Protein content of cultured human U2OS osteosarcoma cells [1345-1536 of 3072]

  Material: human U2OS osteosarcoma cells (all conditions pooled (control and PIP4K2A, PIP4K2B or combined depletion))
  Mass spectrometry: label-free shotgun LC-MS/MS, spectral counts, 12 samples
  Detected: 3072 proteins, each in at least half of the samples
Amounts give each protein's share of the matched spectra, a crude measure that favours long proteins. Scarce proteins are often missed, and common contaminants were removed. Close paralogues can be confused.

1345. DRAP1 (Dr1-associated corepressor) | 0.018%
1346. PCNP (PEST proteolytic signal-containing nuclear protein) | 0.018%
1347. DHCR7 (7-dehydrocholesterol reductase) | 0.018%
1348. PPID (Peptidyl-prolyl cis-trans isomerase D) | 0.018%
1349. PPP6R3 (Serine/threonine-protein phosphatase 6 regulatory subunit 3) | 0.018%
1350. PLCG1 (1-phosphatidylinositol 4,5-bisphosphate phosphodiesterase gamma-1) | 0.018%
1351. TMED9 (Transmembrane emp24 domain-containing protein 9) | 0.018%
1352. SNX12 (Sorting nexin-12) | 0.018%
1353. RPAP3 (RNA polymerase II-associated protein 3) | 0.018%
1354. FANCI (Fanconi anemia group I protein) | 0.018%
1355. H2BC26 (Histone H2B type 3-B) | 0.018%
1356. MAP2K3 (Dual specificity mitogen-activated protein kinase kinase 3) | 0.018%
1357. SNU13 (NHP2-like protein 1) | 0.018%
1358. MRPL37 (Large ribosomal subunit protein mL37) | 0.018%
1359. PURA (Transcriptional activator protein Pur-alpha) | 0.018%
1360. MAD1L1 (Mitotic spindle assembly checkpoint protein MAD1) | 0.018%
1361. FUBP3 (Far upstream element-binding protein 3) | 0.018%
1362. SAMHD1 (Deoxynucleoside triphosphate triphosphohydrolase SAMHD1) | 0.018%
1363. NRAS (GTPase NRas) | 0.018%
1364. SKIC8 (Superkiller complex protein 8) | 0.018%
1365. MAP1S (Microtubule-associated protein 1S) | 0.018%
1366. IKBIP (Inhibitor of nuclear factor kappa-B kinase-interacting protein) | 0.018%
1367. CAPZA2 (F-actin-capping protein subunit alpha-2) | 0.018%
1368. H1-1 (Histone H1.1) | 0.018%, detected in 9 of 12
1369. LSM3 (U6 snRNA-associated Sm-like protein LSm3) | 0.018%
1370. CPSF6 (Cleavage and polyadenylation specificity factor subunit 6) | 0.018%
1371. NUDCD1 (NudC domain-containing protein 1) | 0.018%
1372. TST (Thiosulfate sulfurtransferase) | 0.018%
1373. OGFR (Opioid growth factor receptor) | 0.018%
1374. TOP2B (DNA topoisomerase 2-beta) | 0.018%
1375. DDX23 (Probable ATP-dependent RNA helicase DDX23) | 0.018%
1376. CYC1 (Cytochrome c1, heme protein, mitochondrial) | 0.018%
1377. GRWD1 (Glutamate-rich WD repeat-containing protein 1) | 0.018%
1378. PTPA (Serine/threonine-protein phosphatase 2A activator) | 0.018%
1379. SORD (Sorbitol dehydrogenase) | 0.018%
1380. UBE2Z (Ubiquitin-conjugating enzyme E2 Z) | 0.018%
1381. C8orf82 (UPF0598 protein C8orf82) | 0.018%
1382. PBDC1 (Protein PBDC1) | 0.018%
1383. UBE2C (Ubiquitin-conjugating enzyme E2 C) | 0.018%
1384. RPA3 (Replication protein A 14 kDa subunit) | 0.018%
1385. YKT6 (Synaptobrevin homolog YKT6) | 0.017%
1386. CUL3 (Cullin-3) | 0.017%
1387. EDF1 (Endothelial differentiation-related factor 1) | 0.017%
1388. ERH (Enhancer of rudimentary homolog) | 0.017%
1389. MRPS7 (Small ribosomal subunit protein uS7m) | 0.017%
1390. DTYMK (Thymidylate kinase) | 0.017%
1391. LARP4 (La-related protein 4) | 0.017%
1392. HIP1R (Huntingtin-interacting protein 1-related protein) | 0.017%
1393. ASPSCR1 (Tether containing UBX domain for GLUT4) | 0.017%
1394. COMMD9 (COMM domain-containing protein 9) | 0.017%
1395. AASDHPPT (L-aminoadipate-semialdehyde dehydrogenase-phosphopantetheinyl transferase) | 0.017%
1396. IQGAP3 (Ras GTPase-activating-like protein IQGAP3) | 0.017%
1397. DCTN3 (Dynactin subunit 3) | 0.017%
1398. HNRNPH2 (Heterogeneous nuclear ribonucleoprotein H2) | 0.017%
1399. PELO (Protein pelota homolog) | 0.017%
1400. HEXA (Beta-hexosaminidase subunit alpha) | 0.017%
1401. COPS6 (COP9 signalosome complex subunit 6) | 0.017%
1402. TRNT1 (CCA tRNA nucleotidyltransferase 1, mitochondrial) | 0.017%
1403. PPM1B (Protein phosphatase 1B) | 0.017%
1404. CLPB (Mitochondrial disaggregase) | 0.017%
1405. FBXO22 (F-box only protein 22) | 0.017%
1406. PDPR (Pyruvate dehydrogenase phosphatase regulatory subunit, mitochondrial) | 0.017%
1407. TUBA3C (Tubulin alpha-3C chain) | 0.017%
1408. TPP1 (Tripeptidyl-peptidase 1) | 0.017%
1409. ATP1B3 (Sodium/potassium-transporting ATPase subunit beta-3) | 0.017%
1410. ISOC2 (Isochorismatase domain-containing protein 2) | 0.017%, detected in 11 of 12
1411. NLE1 (Notchless protein homolog 1) | 0.017%
1412. EIF2B4 (Translation initiation factor eIF2B subunit delta) | 0.017%
1413. CRTAP (Cartilage-associated protein) | 0.017%
1414. BRAT1 (Integrator complex assembly factor BRAT1) | 0.017%
1415. RAB3GAP2 (Rab3 GTPase-activating protein non-catalytic subunit) | 0.017%
1416. ATG3 (Ubiquitin-like-conjugating enzyme ATG3) | 0.017%
1417. CUL4B (Cullin-4B) | 0.017%
1418. NUCB2 (Nucleobindin-2) | 0.017%
1419. MRPL3 (Large ribosomal subunit protein uL3m) | 0.017%
1420. LUC7L2 (Putative RNA-binding protein Luc7-like 2) | 0.017%
1421. EXOSC9 (Exosome complex component RRP45) | 0.017%
1422. NUP43 (Nucleoporin Nup43) | 0.017%
1423. NDUFV2 (NADH dehydrogenase [ubiquinone] flavoprotein 2, mitochondrial) | 0.017%
1424. RPIA (Ribose-5-phosphate isomerase) | 0.017%
1425. SARNP (SAP domain-containing ribonucleoprotein) | 0.017%
1426. COX5A (Cytochrome c oxidase subunit 5A, mitochondrial) | 0.017%
1427. FKBP1A (Peptidyl-prolyl cis-trans isomerase FKBP1A) | 0.017%
1428. SKP1 (S-phase kinase-associated protein 1) | 0.017%
1429. ZC3H15 (Zinc finger CCCH domain-containing protein 15) | 0.017%
1430. DIDO1 (Death-inducer obliterator 1) | 0.017%
1431. UTP15 (U3 small nucleolar RNA-associated protein 15 homolog) | 0.017%
1432. SCRN1 (Secernin-1) | 0.017%
1433. MRPL44 (Large ribosomal subunit protein mL44) | 0.017%
1434. ITPA (Inosine triphosphate pyrophosphatase) | 0.017%
1435. SLIRP (SRA stem-loop-interacting RNA-binding protein, mitochondrial) | 0.017%
1436. VPS29 (Vacuolar protein sorting-associated protein 29) | 0.017%
1437. MESD (LRP chaperone MESD) | 0.017%
1438. DENR (Density-regulated protein) | 0.017%
1439. PDAP1 (28 kDa heat- and acid-stable phosphoprotein) | 0.017%
1440. SLC25A1 (Tricarboxylate transport protein, mitochondrial) | 0.017%
1441. C12orf57 (Protein C10) | 0.017%
1442. SLC25A4 (ADP/ATP translocase 1) | 0.017%
1443. ELP3 (Elongator complex protein 3) | 0.017%
1444. RPA2 (Replication protein A 32 kDa subunit) | 0.017%
1445. TMEM33 (Transmembrane protein 33) | 0.017%
1446. RAP1GDS1 (Rap1 GTPase-GDP dissociation stimulator 1) | 0.017%, detected in 11 of 12
1447. PLRG1 (Pleiotropic regulator 1) | 0.017%
1448. ARF6 (ADP-ribosylation factor 6) | 0.017%
1449. FBXL18 (F-box/LRR-repeat protein 18) | 0.017%
1450. TEX10 (Testis-expressed protein 10) | 0.017%
1451. SEC11A (Signal peptidase complex catalytic subunit SEC11A) | 0.017%
1452. ARFGAP2 (ADP-ribosylation factor GTPase-activating protein 2) | 0.016%
1453. NRBP1 (Nuclear receptor-binding protein) | 0.016%
1454. DYNC1LI1 (Cytoplasmic dynein 1 light intermediate chain 1) | 0.016%, detected in 10 of 12
1455. PCK2 (Phosphoenolpyruvate carboxykinase [GTP], mitochondrial) | 0.016%
1456. MTOR (Serine/threonine-protein kinase mTOR) | 0.016%
1457. IDE (Insulin-degrading enzyme) | 0.016%
1458. PPP2R5E (Serine/threonine-protein phosphatase 2A 56 kDa regulatory subunit epsilon isoform) | 0.016%
1459. EXOSC7 (Exosome complex component RRP42) | 0.016%
1460. NFKB2 (Nuclear factor NF-kappa-B p100 subunit) | 0.016%, detected in 11 of 12
1461. SARS2 (Serine--tRNA ligase, mitochondrial) | 0.016%
1462. ADRM1 (Proteasomal ubiquitin receptor ADRM1) | 0.016%
1463. ATP6AP1 (V-type proton ATPase subunit S1) | 0.016%, detected in 11 of 12
1464. PGRMC1 (Membrane-associated progesterone receptor component 1) | 0.016%
1465. HEBP2 (Heme-binding protein 2) | 0.016%
1466. HSPBP1 (Hsp70-binding protein 1) | 0.016%
1467. FADS2 (Acyl-CoA 6-desaturase) | 0.016%
1468. TBRG4 (FAST kinase domain-containing protein 4) | 0.016%
1469. UFM1 (Ubiquitin-fold modifier 1) | 0.016%
1470. TBCE (Tubulin-specific chaperone E) | 0.016%
1471. METAP2 (Methionine aminopeptidase 2) | 0.016%
1472. BSG (Basigin) | 0.016%
1473. MRPL15 (Large ribosomal subunit protein uL15m) | 0.016%
1474. EMC2 (ER membrane protein complex subunit 2) | 0.016%
1475. NTPCR (Cancer-related nucleoside-triphosphatase) | 0.016%
1476. BCS1L (Mitochondrial chaperone BCS1) | 0.016%
1477. SRSF11 (Serine/arginine-rich splicing factor 11) | 0.016%
1478. RBM10 (RNA-binding protein 10) | 0.016%
1479. NOC4L (Nucleolar complex protein 4 homolog) | 0.016%
1480. RPS28 (Small ribosomal subunit protein eS28) | 0.016%
1481. SURF4 (Surfeit locus protein 4) | 0.016%
1482. LUC7L (Putative RNA-binding protein Luc7-like 1) | 0.016%
1483. CDC27 (Cell division cycle protein 27 homolog) | 0.016%
1484. PYCR2 (Pyrroline-5-carboxylate reductase 2) | 0.016%
1485. PTPN23 (Tyrosine-protein phosphatase non-receptor type 23) | 0.016%
1486. NAPA (Alpha-soluble NSF attachment protein) | 0.016%
1487. DECR1 (2,4-dienoyl-CoA reductase [(3E)-enoyl-CoA-producing], mitochondrial) | 0.016%
1488. YBX1 (Y-box-binding protein 1) | 0.016%
1489. PPT1 (Palmitoyl-protein thioesterase 1) | 0.016%
1490. ASS1 (Argininosuccinate synthase) | 0.016%
1491. GORASP2 (Golgi reassembly-stacking protein 2) | 0.016%, detected in 11 of 12
1492. GAA (Lysosomal alpha-glucosidase) | 0.016%
1493. OCIAD2 (OCIA domain-containing protein 2) | 0.016%
1494. NIT2 (Omega-amidase NIT2) | 0.016%
1495. COMMD8 (COMM domain-containing protein 8) | 0.016%
1496. RPS26 (Small ribosomal subunit protein eS26) | 0.016%
1497. LSM2 (U6 snRNA-associated Sm-like protein LSm2) | 0.016%
1498. DERL1 (Derlin-1) | 0.016%
1499. MRPS35 (Small ribosomal subunit protein mS35) | 0.016%
1500. SF3B5 (Splicing factor 3B subunit 5) | 0.016%
1501. MRE11 (Double-strand break repair protein MRE11) | 0.016%
1502. LYPLA2 (Acyl-protein thioesterase 2) | 0.016%
1503. NOSIP (Nitric oxide synthase-interacting protein) | 0.016%
1504. BPNT1 (3'(2'),5'-bisphosphate nucleotidase 1) | 0.016%
1505. H2AC21 (Histone H2A type 2-B) | 0.015%
1506. UCK2 (Uridine-cytidine kinase 2) | 0.015%
1507. ARL1 (ADP-ribosylation factor-like protein 1) | 0.015%
1508. PDLIM5 (PDZ and LIM domain protein 5) | 0.015%
1509. PTCD3 (Small ribosomal subunit protein mS39) | 0.015%
1510. NELFE (Negative elongation factor E) | 0.015%
1511. TOR1AIP1 (Torsin-1A-interacting protein 1) | 0.015%
1512. XPO7 (Exportin-7) | 0.015%
1513. AARSD1 (Alanyl-tRNA editing protein Aarsd1) | 0.015%
1514. MTDH (Protein LYRIC) | 0.015%
1515. ECHDC1 (Ethylmalonyl-CoA decarboxylase) | 0.015%
1516. CCDC47 (PAT complex subunit CCDC47) | 0.015%, detected in 11 of 12
1517. PRIM2 (DNA primase large subunit) | 0.015%
1518. MYDGF (Myeloid-derived growth factor) | 0.015%
1519. PRIM1 (DNA primase small subunit) | 0.015%
1520. PRPSAP2 (Phosphoribosyl pyrophosphate synthase-associated protein 2) | 0.015%
1521. SH3GLB1 (Endophilin-B1) | 0.015%
1522. UBE2S (Ubiquitin-conjugating enzyme E2 S) | 0.015%
1523. DHFR (Dihydrofolate reductase) | 0.015%
1524. UBE4B (Ubiquitin conjugation factor E4 B) | 0.015%
1525. MRPS5 (Small ribosomal subunit protein uS5m) | 0.015%
1526. TRMT6 (tRNA (adenine(58)-N(1))-methyltransferase non-catalytic subunit TRM6) | 0.015%
1527. DPM1 (Dolichol-phosphate mannosyltransferase subunit 1) | 0.015%
1528. NUP35 (Nucleoporin NUP35) | 0.015%
1529. YARS2 (Tyrosine--tRNA ligase, mitochondrial) | 0.015%
1530. PPP2R5D (Serine/threonine-protein phosphatase 2A 56 kDa regulatory subunit delta isoform) | 0.015%
1531. MRPL12 (Large ribosomal subunit protein bL12m) | 0.015%
1532. RIOX2 (Ribosomal oxygenase 2) | 0.015%
1533. SNX3 (Sorting nexin-3) | 0.015%
1534. PCBD1 (Pterin-4-alpha-carbinolamine dehydratase) | 0.015%
1535. RBM19 (Probable RNA-binding protein 19) | 0.015%
1536. MRPL4 (Large ribosomal subunit protein uL4m) | 0.015%